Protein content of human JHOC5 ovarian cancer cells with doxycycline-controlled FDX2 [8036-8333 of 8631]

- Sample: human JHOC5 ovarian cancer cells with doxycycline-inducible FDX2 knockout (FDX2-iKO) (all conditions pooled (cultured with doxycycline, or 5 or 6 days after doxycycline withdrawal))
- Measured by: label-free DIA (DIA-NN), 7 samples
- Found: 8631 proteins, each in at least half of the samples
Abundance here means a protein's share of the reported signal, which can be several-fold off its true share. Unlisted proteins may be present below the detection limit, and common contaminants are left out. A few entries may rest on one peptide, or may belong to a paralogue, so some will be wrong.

Gene name	Name	Amount (ppm)	Found in
UPF3A	Regulator of nonsense transcripts 3A	1.8	7/7
PEAR1	Platelet endothelial aggregation receptor 1	1.8	7/7
NEMP2	Nuclear envelope integral membrane protein 2	1.8	7/7
ING2	Inhibitor of growth protein 2	1.8	7/7
TSPAN31	Tetraspanin-31	1.8	7/7
CTSV	Cathepsin L2	1.8	7/7
ARID3A	AT-rich interactive domain-containing protein 3A	1.8	6/7
MTMR4	Phosphatidylinositol-3,5-bisphosphate 3-phosphatase MTMR4	1.8	7/7
UVSSA	UV-stimulated scaffold protein A	1.8	7/7
ATP10D	Phospholipid-transporting ATPase VD	1.8	7/7
SMIM13	Small integral membrane protein 13	1.7	7/7
PHYKPL	5-phosphohydroxy-L-lysine phospho-lyase	1.7	6/7
ANK3	Ankyrin-3	1.7	7/7
ZNF669	Zinc finger protein 669	1.7	7/7
EYA4	Protein phosphatase EYA4	1.7	7/7
CERS5	Ceramide synthase 5	1.7	7/7
FAT4	Protocadherin Fat 4	1.7	6/7
LDOC1	Protein LDOC1	1.7	5/7
CITED2	Cbp/p300-interacting transactivator 2	1.7	7/7
RGS19	Regulator of G-protein signaling 19	1.7	7/7
STING1	Stimulator of interferon genes protein	1.7	7/7
CRAMP1	Protein cramped-like	1.7	7/7
CCDC14	Coiled-coil domain-containing protein 14	1.7	7/7
MAPKAPK5	MAP kinase-activated protein kinase 5	1.7	7/7
CCDC138	Coiled-coil domain-containing protein 138	1.7	4/7
ZHX1	Zinc fingers and homeoboxes protein 1	1.7	7/7
GPATCH3	G patch domain-containing protein 3	1.7	7/7
HECTD4	Probable E3 ubiquitin-protein ligase HECTD4	1.7	7/7
ANO6	Anoctamin-6	1.7	7/7
RESF1	Retroelement silencing factor 1	1.7	7/7
RGL1	Ral guanine nucleotide dissociation stimulator-like 1	1.7	7/7
CDK10	Cyclin-dependent kinase 10	1.7	7/7
PIAS1	E3 SUMO-protein ligase PIAS1	1.7	7/7
PPL	Periplakin	1.7	7/7
ICE2	Little elongation complex subunit 2	1.7	7/7
TIMP2	Metalloproteinase inhibitor 2	1.7	6/7
KLHL21	Kelch-like protein 21	1.7	5/7
KSR1	Kinase suppressor of Ras 1	1.7	4/7
ITGB1BP1	Integrin beta-1-binding protein 1	1.7	7/7
ZNF503	Zinc finger protein 503	1.7	7/7
IL6	Interleukin-6	1.7	4/7
POLR2F	DNA-directed RNA polymerases I, II, and III subunit RPABC2	1.7	6/7
FZD1	Frizzled-1	1.7	7/7
FUNDC1	FUN14 domain-containing protein 1	1.7	7/7
ZNF646	Zinc finger protein 646	1.7	7/7
PPARG	Peroxisome proliferator-activated receptor gamma	1.7	7/7
BRCA2	Breast cancer type 2 susceptibility protein	1.7	5/7
ALX1	ALX homeobox protein 1	1.7	7/7
SNPH	Syntaphilin	1.7	7/7
AHDC1	Transcription factor Gibbin	1.7	7/7
TRIM39	E3 ubiquitin-protein ligase TRIM39	1.7	7/7
IMMP1L	Mitochondrial inner membrane protease subunit 1	1.7	7/7
ADAMTS13	A disintegrin and metalloproteinase with thrombospondin motifs 13	1.7	6/7
CASTOR1	Cytosolic arginine sensor for mTORC1 subunit 1	1.7	6/7
NGEF	Ephexin-1	1.7	6/7
TEPSIN	AP-4 complex accessory subunit Tepsin	1.7	7/7
CEP295	Centrosomal protein of 295 kDa	1.7	4/7
UNKL	Putative E3 ubiquitin-protein ligase UNKL	1.6	5/7
RELN	Reelin	1.6	7/7
ZER1	Protein zer-1 homolog	1.6	7/7
ANGPTL4	Angiopoietin-related protein 4	1.6	6/7
APBA2	Amyloid-beta A4 precursor protein-binding family A member 2	1.6	7/7
ANGEL1	Protein angel homolog 1	1.6	6/7
CYP2S1	Cytochrome P450 2S1	1.6	7/7
TPGS1	Tubulin polyglutamylase complex subunit 1	1.6	7/7
MELTF	Melanotransferrin	1.6	6/7
DCLRE1A	DNA cross-link repair 1A protein	1.6	5/7
LARP1B	La-related protein 1B	1.6	7/7
TIGD5	Tigger transposable element-derived protein 5	1.6	7/7
GMCL1	Germ cell-less protein-like 1	1.6	4/7
LARP6	La-related protein 6	1.6	7/7
SAPCD2	Suppressor APC domain-containing protein 2	1.6	4/7
TMTC2	Protein O-mannosyl-transferase TMTC2	1.6	7/7
NDST2	Bifunctional heparan sulfate N-deacetylase/N-sulfotransferase 2	1.6	7/7
SLC16A10	Monocarboxylate transporter 10	1.6	7/7
PLEKHA8	Pleckstrin homology domain-containing family A member 8	1.6	7/7
FBXL12	F-box/LRR-repeat protein 12	1.6	7/7
KBTBD4	Kelch repeat and BTB domain-containing protein 4	1.6	7/7
ZNF827	Zinc finger protein 827	1.6	7/7
ZFP1	Zinc finger protein 1 homolog	1.6	7/7
SDHC	Succinate dehydrogenase cytochrome b560 subunit, mitochondrial	1.6	7/7
BCL2L11	Bcl-2-like protein 11	1.6	7/7
ARHGDIB	Rho GDP-dissociation inhibitor 2	1.6	7/7
ODF2L	Protein BCAP	1.6	7/7
TSPAN10	Tetraspanin-10	1.6	6/7
UBE3D	E3 ubiquitin-protein ligase E3D	1.6	7/7
ZNF594	Zinc finger protein 594	1.6	7/7
TMEM50A	Transmembrane protein 50A	1.5	6/7
C1orf159	Uncharacterized protein C1orf159	1.5	7/7
BTBD3	BTB/POZ domain-containing protein 3	1.5	4/7
DKK3	Dickkopf-related protein 3	1.5	6/7
IFT70A	Intraflagellar transport protein 70A	1.5	7/7
ATAT1	Alpha-tubulin N-acetyltransferase 1	1.5	7/7
MAGEC2	Melanoma-associated antigen C2	1.5	7/7
ZNF770	Zinc finger protein 770	1.5	7/7
CYLD	Ubiquitin carboxyl-terminal hydrolase CYLD	1.5	7/7
SCAND1	SCAN domain-containing protein 1	1.5	7/7
GEM	GTP-binding protein GEM	1.5	4/7
N4BP2L2	NEDD4-binding protein 2-like 2	1.5	7/7
FBXL3	F-box/LRR-repeat protein 3	1.5	4/7
SIGLEC15	Sialic acid-binding Ig-like lectin 15	1.5	7/7
CASTOR2	Cytosolic arginine sensor for mTORC1 subunit 2	1.5	7/7
CDC42BPG	Serine/threonine-protein kinase MRCK gamma	1.5	7/7
TMEM138	Transmembrane protein 138	1.5	7/7
ABCA5	Cholesterol transporter ABCA5	1.5	5/7
ANKRD26	Ankyrin repeat domain-containing protein 26	1.5	7/7
ZNF500	Zinc finger protein 500	1.5	6/7
TTC39A	Tetratricopeptide repeat protein 39A	1.5	6/7
PKN3	Serine/threonine-protein kinase N3	1.5	7/7
ADRA1B	Alpha-1B adrenergic receptor	1.5	5/7
EOLA1/EOLA2	Protein EOLA1	1.5	7/7
DPP8	Dipeptidyl peptidase 8	1.5	7/7
SREK1IP1	Protein SREK1IP1	1.5	7/7
BTBD1	BTB/POZ domain-containing protein 1	1.5	7/7
CASD1	N-acetylneuraminate (7)9-O-acetyltransferase	1.5	7/7
B4GALT3	Beta-1,4-galactosyltransferase 3	1.5	7/7
AKR1B10	Aldo-keto reductase family 1 member B10	1.5	7/7
MAML1	Mastermind-like protein 1	1.5	7/7
STX11	Syntaxin-11	1.5	7/7
IGF2	Insulin-like growth factor 2	1.5	7/7
NRIP3	Nuclear receptor-interacting protein 3	1.5	7/7
RAB28	Ras-related protein Rab-28	1.5	7/7
BCAS1	Breast carcinoma-amplified sequence 1	1.5	7/7
ZNF224	Zinc finger protein 224	1.5	6/7
ADGRA3	Adhesion G protein-coupled receptor A3	1.5	6/7
SNX33	Sorting nexin-33	1.5	7/7
TTC21B	Tetratricopeptide repeat protein 21B	1.4	6/7
FAM25A/FAM25C/FAM25G	Protein FAM25A	1.4	7/7
RWDD3	RWD domain-containing protein 3	1.4	7/7
ENTR1	Endosome-associated-trafficking regulator 1	1.4	7/7
ZBTB3	Zinc finger and BTB domain-containing protein 3	1.4	6/7
TRIM44	Tripartite motif-containing protein 44	1.4	7/7
PAGR1	PAXIP1-associated glutamate-rich protein 1	1.4	7/7
PEX7	Peroxisomal targeting signal 2 receptor	1.4	6/7
LZTS3	Leucine zipper putative tumor suppressor 3	1.4	7/7
CRY1	Cryptochrome-1	1.4	7/7
POC1B	POC1 centriolar protein homolog B	1.4	7/7
ZNF480	Zinc finger protein 480	1.4	6/7
SLC47A1	Multidrug and toxin extrusion protein 1	1.4	7/7
CILP	Cartilage intermediate layer protein 1	1.4	6/7
MARCHF8	E3 ubiquitin-protein ligase MARCHF8	1.4	7/7
ZNRD2	Protein ZNRD2	1.4	7/7
MARK4	MAP/microtubule affinity-regulating kinase 4	1.4	7/7
GRK3	G protein-coupled receptor kinase 3	1.4	4/7
NADK	NAD kinase	1.4	7/7
GAB2	GRB2-associated-binding protein 2	1.4	5/7
E4F1	Transcription factor E4F1	1.4	7/7
DNM3	Dynamin-3	1.4	6/7
ANKRD10	Ankyrin repeat domain-containing protein 10	1.4	7/7
BCL3	B-cell lymphoma 3 protein	1.4	6/7
PPP1R15A	Protein phosphatase 1 regulatory subunit 15A	1.4	4/7
LIPT1	Lipoyl amidotransferase LIPT1, mitochondrial	1.4	7/7
RAPGEF1	Rap guanine nucleotide exchange factor 1	1.4	7/7
NETO2	Neuropilin and tolloid-like protein 2	1.4	4/7
TSPYL4	Testis-specific Y-encoded-like protein 4	1.4	7/7
IFT80	Intraflagellar transport protein 80 homolog	1.4	6/7
BAG1	BAG family molecular chaperone regulator 1	1.4	7/7
ATXN7L3	Ataxin-7-like protein 3	1.4	6/7
GIGYF1	GRB10-interacting GYF protein 1	1.4	7/7
RIMS2	Regulating synaptic membrane exocytosis protein 2	1.4	7/7
SLC25A36	Solute carrier family 25 member 36	1.4	7/7
GFOD2	Glucose-fructose oxidoreductase domain-containing protein 2	1.4	7/7
DES	Desmin	1.4	7/7
SIPA1	Signal-induced proliferation-associated protein 1	1.4	7/7
ZNF556	Zinc finger protein 556	1.4	5/7
PRKCH	Protein kinase C eta type	1.4	7/7
CEP104	Centrosomal protein of 104 kDa	1.4	7/7
HYCC1	Hyccin	1.4	4/7
ICA1L	Islet cell autoantigen 1-like protein	1.4	7/7
KXD1	KxDL motif-containing protein 1	1.3	7/7
CORO2A	Coronin-2A	1.3	7/7
TTC39B	Tetratricopeptide repeat protein 39B	1.3	7/7
NFE2L1	Endoplasmic reticulum membrane sensor NFE2L1	1.3	7/7
ACAP3	Arf-GAP with coiled-coil, ANK repeat and PH domain-containing protein 3	1.3	7/7
CCM2	Cerebral cavernous malformations 2 protein	1.3	7/7
ZCCHC10	Zinc finger CCHC domain-containing protein 10	1.3	6/7
SLC9A2	Sodium/hydrogen exchanger 2	1.3	6/7
CDNF	Cerebral dopamine neurotrophic factor	1.3	6/7
ANTXR1	Anthrax toxin receptor 1	1.3	7/7
PITPNC1	Cytoplasmic phosphatidylinositol transfer protein 1	1.3	7/7
MT-ND2	NADH-ubiquinone oxidoreductase chain 2	1.3	7/7
PDGFC	Platelet-derived growth factor C	1.3	4/7
MAN2C1	Alpha-mannosidase 2C1	1.3	7/7
LCMT2	tRNA wybutosine-synthesizing protein 4	1.3	7/7
ARHGEF37	Rho guanine nucleotide exchange factor 37	1.3	4/7
GLI3	Transcriptional activator GLI3	1.3	7/7
ASRGL1	Isoaspartyl peptidase/L-asparaginase	1.3	7/7
PRIMPOL	DNA-directed primase/polymerase protein	1.3	7/7
NPHP4	Nephrocystin-4	1.3	7/7
MED7	Mediator of RNA polymerase II transcription subunit 7	1.3	7/7
RAD54L2	Helicase ARIP4	1.3	6/7
FAM219A	Protein FAM219A	1.3	7/7
GPSM2	G-protein-signaling modulator 2	1.3	5/7
MCEE	Methylmalonyl-CoA epimerase, mitochondrial	1.3	7/7
RAB11FIP2	Rab11 family-interacting protein 2	1.3	7/7
BAHD1	Bromo adjacent homology domain-containing 1 protein	1.3	6/7
ADAM22	Disintegrin and metalloproteinase domain-containing protein 22	1.3	6/7
SLF1	SMC5-SMC6 complex localization factor protein 1	1.3	5/7
CSTPP1	Centriolar satellite-associated tubulin polyglutamylase complex regulator 1	1.3	7/7
ZNF414	Zinc finger protein 414	1.3	7/7
TTC3	E3 ubiquitin-protein ligase TTC3	1.3	7/7
TUBAL3	Tubulin alpha chain-like 3	1.3	7/7
C19orf25	UPF0449 protein C19orf25	1.3	7/7
ATF2	Cyclic AMP-dependent transcription factor ATF-2	1.3	7/7
DNAJB9	DnaJ homolog subfamily B member 9	1.3	4/7
C1RL	Complement C1r subcomponent-like protein	1.3	7/7
ACADS	Short-chain specific acyl-CoA dehydrogenase, mitochondrial	1.3	5/7
RAB3D	Ras-related protein Rab-3D	1.3	7/7
SS18L1	Calcium-responsive transactivator	1.3	7/7
DUSP14	Dual specificity protein phosphatase 14	1.3	7/7
NDUFAF8	NADH dehydrogenase [ubiquinone] 1 alpha subcomplex assembly factor 8	1.3	7/7
IFITM3	Interferon-induced transmembrane protein 3	1.3	7/7
TMEM14DP/TMEM14B	Transmembrane protein 14DP	1.3	7/7
CEP112	Centrosomal protein of 112 kDa	1.3	6/7
ARL4C	ADP-ribosylation factor-like protein 4C	1.3	6/7
DDIT4	DNA damage-inducible transcript 4 protein	1.3	7/7
LIAT1	Protein LIAT1	1.2	5/7
GLRX	Glutaredoxin-1	1.2	6/7
DDX60L	Probable ATP-dependent RNA helicase DDX60-like	1.2	7/7
RGS12	Regulator of G-protein signaling 12	1.2	7/7
NEK8	Serine/threonine-protein kinase Nek8	1.2	7/7
TRIM22	E3 ubiquitin-protein ligase TRIM22	1.2	4/7
ASXL1	Polycomb group protein ASXL1	1.2	7/7
FAM200C	Protein FAM200C	1.2	7/7
CYP2A6/CYP2A13	Cytochrome P450 2A6	1.2	5/7
ATP5IF1	ATPase inhibitor, mitochondrial	1.2	7/7
SERPINB7	Serpin B7	1.2	7/7
TXNIP	Thioredoxin-interacting protein	1.2	7/7
POC1A	POC1 centriolar protein homolog A	1.2	5/7
CEP63	Centrosomal protein of 63 kDa	1.2	5/7
GORASP1	Golgi reassembly-stacking protein 1	1.2	7/7
WSB2	WD repeat and SOCS box-containing protein 2	1.2	6/7
ILDR2	Immunoglobulin-like domain-containing receptor 2	1.2	5/7
PARD3B	Partitioning defective 3 homolog B	1.2	7/7
SIK2	Serine/threonine-protein kinase SIK2	1.2	7/7
LIMK1	LIM domain kinase 1	1.2	4/7
KLHL26	Kelch-like protein 26	1.2	7/7
ERFE	Erythroferrone	1.2	6/7
USP12	Ubiquitin carboxyl-terminal hydrolase 12	1.2	7/7
SETD5	Histone-lysine N-methyltransferase SETD5	1.2	7/7
SYBU	Syntabulin	1.2	7/7
ZNF408	Zinc finger protein 408	1.2	7/7
ARHGAP42	Rho GTPase-activating protein 42	1.2	7/7
FBXO5	F-box only protein 5	1.2	4/7
ETFB	Electron transfer flavoprotein subunit beta	1.2	4/7
HECW1	E3 ubiquitin-protein ligase HECW1	1.2	7/7
SLC37A1	Glucose-6-phosphate exchanger SLC37A1	1.1	6/7
ATXN7L2	Ataxin-7-like protein 2	1.1	5/7
MAP3K11	Mitogen-activated protein kinase kinase kinase 11	1.1	7/7
KCNK3	Potassium channel subfamily K member 3	1.1	7/7
SH3BP5L	SH3 domain-binding protein 5-like	1.1	7/7
KIAA1191	Putative monooxygenase p33MONOX	1.1	7/7
DHRSX	Polyprenol dehydrogenase	1.1	7/7
BAZ2B	Bromodomain adjacent to zinc finger domain protein 2B	1.1	7/7
SGCB	Beta-sarcoglycan	1.1	7/7
SIDT2	SID1 transmembrane family member 2	1.1	7/7
EEIG1	Early estrogen-induced gene 1 protein	1.1	7/7
F2RL1	Proteinase-activated receptor 2	1.1	7/7
ZNHIT1	Zinc finger HIT domain-containing protein 1	1.1	5/7
ZNF410	Zinc finger protein 410	1.1	7/7
SERGEF	Secretion-regulating guanine nucleotide exchange factor	1.1	4/7
ID4	DNA-binding protein inhibitor ID-4	1.1	7/7
LYSMD1	LysM and putative peptidoglycan-binding domain-containing protein 1	1.1	7/7
SPICE1	Spindle and centriole-associated protein 1	1.1	6/7
BICRAL	BRD4-interacting chromatin-remodeling complex-associated protein-like	1.1	7/7
ASNSD1	Asparagine synthetase domain-containing protein 1	1.1	7/7
NFIX	Nuclear factor 1 X-type	1.1	7/7
RASSF2	Ras association domain-containing protein 2	1.1	5/7
BRF2	Transcription factor IIIB 50 kDa subunit	1.1	7/7
NRBP2	Nuclear receptor-binding protein 2	1.1	6/7
ULK1	Serine/threonine-protein kinase ULK1	1.1	7/7
SBNO2	Protein strawberry notch homolog 2	1.1	5/7
MLLT6	Protein AF-17	1.1	7/7
TMEM37	Voltage-dependent calcium channel gamma-like subunit	1.1	6/7
KBTBD6	Kelch repeat and BTB domain-containing protein 6	1.1	5/7
ABTB2	Ankyrin repeat and BTB/POZ domain-containing protein 2	1.1	7/7
CELSR2	Cadherin EGF LAG seven-pass G-type receptor 2	1.1	5/7
DCAF16	DDB1- and CUL4-associated factor 16	1.1	4/7
CCN3	CCN family member 3	1.1	7/7
STIL	SCL-interrupting locus protein	1.1	5/7
APBB2	Amyloid beta precursor protein binding family B member 2	1.1	7/7
ZNF532	Zinc finger protein 532	1.1	6/7
TBC1D8B	TBC1 domain family member 8B	1.1	6/7
ZNF561	Zinc finger protein 561	1.1	7/7
SNRK	SNF-related serine/threonine-protein kinase	1.1	5/7
ZFP64	Zinc finger protein 64	1.1	4/7
MIB2	E3 ubiquitin-protein ligase MIB2	1.1	6/7
USP45	Ubiquitin carboxyl-terminal hydrolase 45	1.1	7/7
TSPAN5	Tetraspanin-5	1.1	7/7
ZNF100	Zinc finger protein 100	1.1	5/7
SPATA18	Mitochondria-eating protein	1.1	5/7
CCP110	Centriolar coiled-coil protein of 110 kDa	1.1	7/7
SLC10A7	Sodium/bile acid cotransporter 7	1.1	7/7
ZXDA/ZXDB	Zinc finger X-linked protein ZXDA	1.1	7/7
NAT9	Alpha/beta-tubulin-N-acetyltransferase 9	1.1	7/7
DNAJC4	DnaJ homolog subfamily C member 4	1.1	6/7
MEIS1	Homeobox protein Meis1	1.1	7/7
SETD6	N-lysine methyltransferase SETD6	1.1	7/7